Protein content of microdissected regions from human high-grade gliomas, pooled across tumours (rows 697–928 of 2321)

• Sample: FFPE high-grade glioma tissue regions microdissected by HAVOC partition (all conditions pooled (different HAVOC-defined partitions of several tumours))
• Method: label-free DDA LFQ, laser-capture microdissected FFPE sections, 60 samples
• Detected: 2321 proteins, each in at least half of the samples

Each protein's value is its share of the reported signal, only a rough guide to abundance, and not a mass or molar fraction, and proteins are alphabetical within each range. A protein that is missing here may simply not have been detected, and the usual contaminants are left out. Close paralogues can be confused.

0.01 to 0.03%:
• ACAA2 – 3-ketoacyl-CoA thiolase, mitochondrial
• ACOT7 – Cytosolic acyl coenzyme A thioester hydrolase
• ACP1 – Low molecular weight phosphotyrosine protein phosphatase
• ACTR1A – Alpha-centractin
• ADAR – Double-stranded RNA-specific adenosine deaminase
• ADD3 – Gamma-adducin
• AHCYL1 – S-adenosylhomocysteine hydrolase-like protein 1
• AK3 – GTP:AMP phosphotransferase AK3, mitochondrial
• ALDH1B1 – Aldehyde dehydrogenase X, mitochondrial
• ALDH1L1 – Cytosolic 10-formyltetrahydrofolate dehydrogenase
• ALDH3A2 – Aldehyde dehydrogenase family 3 member A2
• ALYREF – THO complex subunit 4
• ANXA4 – Annexin A4
• ANXA7 – Annexin A7
• AP2B1 – AP-2 complex subunit beta
• APEH – Acylamino-acid-releasing enzyme
• ARF4 – ADP-ribosylation factor 4
• ARL3 – ADP-ribosylation factor-like protein 3
• ARPC2 – Actin-related protein 2/3 complex subunit 2
• ARPC5 – Actin-related protein 2/3 complex subunit 5
• ATOX1 – Copper transport protein ATOX1
• ATP2B4 – Plasma membrane calcium-transporting ATPase 4
• ATP5PD – ATP synthase peripheral stalk subunit d, mitochondrial
• ATP5PF – ATP synthase peripheral stalk subunit F6, mitochondrial
• ATP6V1E1 – V-type proton ATPase subunit E 1
• AZGP1 – Zinc-alpha-2-glycoprotein
• B2M – Beta-2-microglobulin
• BAX – Apoptosis regulator BAX
• BAZ1B – Tyrosine-protein kinase BAZ1B
• BRD10 – Uncharacterized bromodomain-containing protein 10
• C4BPA – C4b-binding protein alpha chain
• CALR – Calreticulin
• CAMK2B – Calcium/calmodulin-dependent protein kinase type II subunit beta
• CAPN1 – Calpain-1 catalytic subunit
• CAPN2 – Calpain-2 catalytic subunit
• CAPNS1 – Calpain small subunit 1
• CCAR2 – Cell cycle and apoptosis regulator protein 2
• CD9 – CD9 antigen
• CDC42EP4 – Cdc42 effector protein 4
• CHCHD3 – MICOS complex subunit MIC19
• CKMT1A – Creatine kinase U-type, mitochondrial
• CLIC4 – Chloride intracellular channel protein 4
• CLIP2 – CAP-Gly domain-containing linker protein 2
• CNRIP1 – CB1 cannabinoid receptor-interacting protein 1
• COPA – Coatomer subunit alpha
• COPS3 – COP9 signalosome complex subunit 3
• CORO1B – Coronin-1B
• COX4I1 – Cytochrome c oxidase subunit 4 isoform 1, mitochondrial
• COX5A – Cytochrome c oxidase subunit 5A, mitochondrial
• CSNK2A1/CSNK2A3 – Casein kinase II subunit alpha
• CTNNA1 – Catenin alpha-1
• CTTN – Src substrate cortactin
• DCLK2 – Serine/threonine-protein kinase DCLK2
• DDAH2 – Putative hydrolase DDAH2
• DDB1 – DNA damage-binding protein 1
• DDOST – Dolichyl-diphosphooligosaccharide--protein glycosyltransferase 48 kDa subunit
• DDT/DDTL – D-dopachrome decarboxylase
• DECR1 – 2,4-dienoyl-CoA reductase [(3E)-enoyl-CoA-producing], mitochondrial
• DEFA3/DEFA1 – Neutrophil defensin 3
• DLAT – Dihydrolipoyllysine-residue acetyltransferase component of pyruvate dehydrogenase complex, mitochondrial
• DNAJA2 – DnaJ homolog subfamily A member 2
• DNM1L – Dynamin-1-like protein
• DYNC1LI2 – Cytoplasmic dynein 1 light intermediate chain 2
• EIF2S1 – Eukaryotic translation initiation factor 2 subunit 1
• EIF3B – Eukaryotic translation initiation factor 3 subunit B
• EIF3CL/EIF3C – Eukaryotic translation initiation factor 3 subunit C-like protein
• EIF3G – Eukaryotic translation initiation factor 3 subunit G
• EIF4G1 – Eukaryotic translation initiation factor 4 gamma 1
• ELOB – Elongin-B
• ENOPH1 – Enolase-phosphatase E1
• EPB41L1 – Band 4.1-like protein 1
• EPB41L2 – Band 4.1-like protein 2
• ERLIN2 – Erlin-2
• ERP29 – Endoplasmic reticulum resident protein 29
• ERP44 – Endoplasmic reticulum resident protein 44
• ETFA – Electron transfer flavoprotein subunit alpha, mitochondrial
• ETFB – Electron transfer flavoprotein subunit beta
• FARSB – Phenylalanine--tRNA ligase beta subunit
• FDXR – NADPH:adrenodoxin oxidoreductase, mitochondrial
• FERMT2 – Fermitin family homolog 2
• FH – Fumarate hydratase, mitochondrial
• G3BP1 – Ras GTPase-activating protein-binding protein 1
• GAA – Lysosomal alpha-glucosidase
• GARS1 – Glycine--tRNA ligase
• GART – Trifunctional purine biosynthetic protein adenosine-3
• GET3 – ATPase GET3
• GLIPR2 – Golgi-associated plant pathogenesis-related protein 1
• GLOD4 – Glyoxalase domain-containing protein 4
• GNA11/GNA14 – Guanine nucleotide-binding protein subunit alpha-11
• GNAI3 – Guanine nucleotide-binding protein G(i) subunit alpha-3
• GPD2 – Glycerol-3-phosphate dehydrogenase, mitochondrial
• GRHPR – Glyoxylate reductase/hydroxypyruvate reductase
• GSTM3 – Glutathione S-transferase Mu 3
• GTF3C5 – General transcription factor 3C polypeptide 5
• HACD3 – Very-long-chain (3R)-3-hydroxyacyl-CoA dehydratase 3
• HDGF – Hepatoma-derived growth factor
• HDHD2 – Haloacid dehalogenase-like hydrolase domain-containing protein 2
• HLA-B – HLA class I histocompatibility antigen, B alpha chain
• HLA-DRA – HLA class II histocompatibility antigen, DR alpha chain
• HNRNPH2 – Heterogeneous nuclear ribonucleoprotein H2
• HNRNPUL1 – Heterogeneous nuclear ribonucleoprotein U-like protein 1
• HNRNPUL2 – Heterogeneous nuclear ribonucleoprotein U-like protein 2
• HSPA2 – Heat shock-related 70 kDa protein 2
• HSPG2 – Basement membrane-specific heparan sulfate proteoglycan core protein
• HSPH1 – Heat shock protein 105 kDa
• HYOU1 – Hypoxia up-regulated protein 1
• IGHV3-7/IGHV3-21/IGHV3-48/… – Immunoglobulin heavy variable 3-7
• IMMT – MICOS complex subunit MIC60
• IPO7 – Importin-7
• IPO9 – Importin-9
• ITGAV – Integrin alpha-V
• ITIH1 – Inter-alpha-trypsin inhibitor heavy chain H1
• KIF5B – Kinesin-1 heavy chain
• LAMA2 – Laminin subunit alpha-2
• LAMP1 – Lysosome-associated membrane glycoprotein 1
• LGALS3 – Galectin-3
• LRP1 – Prolow-density lipoprotein receptor-related protein 1
• LRPPRC – Leucine-rich PPR motif-containing protein, mitochondrial
• MAP1A – Microtubule-associated protein 1A
• ME2 – NAD-dependent malic enzyme, mitochondrial
• MOG – Myelin-oligodendrocyte glycoprotein
• MYEF2 – Myelin expression factor 2
• MYH14 – Myosin-14
• NADK2 – NAD kinase 2, mitochondrial
• NAGK – N-acetyl-D-glucosamine kinase
• NAP1L4 – Nucleosome assembly protein 1-like 4
• NAPA – Alpha-soluble NSF attachment protein
• NASP – Nuclear autoantigenic sperm protein
• NDUFS3 – NADH dehydrogenase [ubiquinone] iron-sulfur protein 3, mitochondrial
• NEDD8 – Ubiquitin-like protein NEDD8
• NID1 – Nidogen-1
• NNT – NAD(P) transhydrogenase, mitochondrial
• NOP56 – Nucleolar protein 56
• NOVA2 – RNA-binding protein Nova-2
• NRCAM – Neuronal cell adhesion molecule
• NSFL1C – NSFL1 cofactor p47
• NUDT21 – Cleavage and polyadenylation specificity factor subunit 5
• NUMA1
• OGDH – 2-oxoglutarate dehydrogenase complex component E1
• OLA1 – Obg-like ATPase 1
• OTUB1 – Ubiquitin thioesterase OTUB1
• OXSR1 – Serine/threonine-protein kinase OSR1
• PAFAH1B1 – Platelet-activating factor acetylhydrolase IB subunit beta
• PALLD – Palladin
• PALM – Paralemmin-1
• PBXIP1 – Pre-B-cell leukemia transcription factor-interacting protein 1
• PCBD1 – Pterin-4-alpha-carbinolamine dehydratase
• PDHA1 – Pyruvate dehydrogenase E1 component subunit alpha, somatic form, mitochondrial
• PEPD – Xaa-Pro dipeptidase
• PFKL – ATP-dependent 6-phosphofructokinase, liver type
• PFKP – ATP-dependent 6-phosphofructokinase, platelet type
• PGM1 – Phosphoglucomutase-1
• PLPBP – Pyridoxal phosphate homeostasis protein
• POLR1C – DNA-directed RNA polymerases I and III subunit RPAC1
• PON2 – Serum paraoxonase/arylesterase 2
• POTEE/POTEF – POTE ankyrin domain family member E
• PPP5C – Serine/threonine-protein phosphatase 5
• PRDX4 – Peroxiredoxin-4
• PRKAR2A – cAMP-dependent protein kinase type II-alpha regulatory subunit
• PRKCSH – Glucosidase 2 subunit beta
• PRPS1/PRPS2 – Ribose-phosphate pyrophosphokinase 1
• PSIP1 – PC4 and SFRS1-interacting protein
• PSMA4 – Proteasome subunit alpha type-4
• PSMA6 – Proteasome subunit alpha type-6
• PSMA7 – Proteasome subunit alpha type-7
• PSMB2 – Proteasome subunit beta type-2
• PSMB6 – Proteasome subunit beta type-6
• PSMC2 – 26S proteasome regulatory subunit 7
• PSMC5 – 26S proteasome regulatory subunit 8
• PSMC6 – 26S proteasome regulatory subunit 10B
• PSMD3 – 26S proteasome non-ATPase regulatory subunit 3
• QARS1 – Glutamine--tRNA ligase
• RAB5A – Ras-related protein Rab-5A
• RAB6B – Ras-related protein Rab-6B
• RAD23B – UV excision repair protein RAD23 homolog B
• RBBP4 – Histone-binding protein RBBP4
• RBM39 – RNA-binding protein 39
• RCN2 – Reticulocalbin-2
• RHOC – Rho-related GTP-binding protein RhoC
• RIDA – 2-iminobutanoate/2-iminopropanoate deaminase
• RPL13A – Large ribosomal subunit protein uL13
• RPL21 – Large ribosomal subunit protein eL21
• RPL34 – Large ribosomal subunit protein eL34
• RPS20 – Small ribosomal subunit protein uS10
• RTCB – RNA-splicing ligase RtcB homolog
• RUVBL1 – RuvB-like 1
• S100A1 – Protein S100-A1
• SAR1A – Small COPII coat GTPase SAR1A
• SARNP – SAP domain-containing ribonucleoprotein
• SCARB2 – Lysosome membrane protein 2
• SDR39U1 – Epimerase family protein SDR39U1
• SEC22B – Vesicle-trafficking protein SEC22b
• SEPTIN5 – Septin-5
• SFXN3 – Sideroflexin-3
• SH3GL2 – Endophilin-A1
• SH3GLB1 – Endophilin-B1
• SHMT2 – Serine hydroxymethyltransferase, mitochondrial
• SLC25A11 – Mitochondrial 2-oxoglutarate/malate carrier protein
• SLC25A12 – Electrogenic aspartate/glutamate antiporter SLC25A12, mitochondrial
• SNAP91 – Clathrin coat assembly protein AP180
• SNCB – Beta-synuclein
• SND1 – Staphylococcal nuclease domain-containing protein 1
• SNRNP70 – U1 small nuclear ribonucleoprotein 70 kDa
• SNRPG/SNRPGP15 – Small nuclear ribonucleoprotein G
• SNX3 – Sorting nexin-3
• SNX5 – Sorting nexin-5
• SRM – Spermidine synthase
• SRSF9 – Serine/arginine-rich splicing factor 9
• SSB – Lupus La protein
• SSBP1 – Single-stranded DNA-binding protein, mitochondrial
• SSRP1 – FACT complex subunit SSRP1
• SUGP2 – SURP and G-patch domain-containing protein 2
• SYN2 – Synapsin-2
• TARDBP – TAR DNA-binding protein 43
• TBCA – Tubulin-specific chaperone A
• TJP1 – Tight junction protein 1
• TNKS1BP1 – 182 kDa tankyrase-1-binding protein
• TPD52L2 – Tumor protein D54
• TPM1 – Tropomyosin 1
• TPP1 – Tripeptidyl-peptidase 1
• TRA2B – Transformer-2 protein homolog beta
• TRAP1 – Heat shock protein 75 kDa, mitochondrial
• TTR – Transthyretin
• TUBA8 – Tubulin alpha-8 chain
• TXNDC5 – Thioredoxin domain-containing protein 5
• UGP2 – UTP--glucose-1-phosphate uridylyltransferase
• UQCRC2 – Cytochrome b-c1 complex subunit 2, mitochondrial
• USP14 – Ubiquitin carboxyl-terminal hydrolase 14
• VARS1 – Valine--tRNA ligase
• VPS35 – Vacuolar protein sorting-associated protein 35
• VTA1 – Vacuolar protein sorting-associated protein VTA1 homolog
• YARS1 – Tyrosine--tRNA ligase, cytoplasmic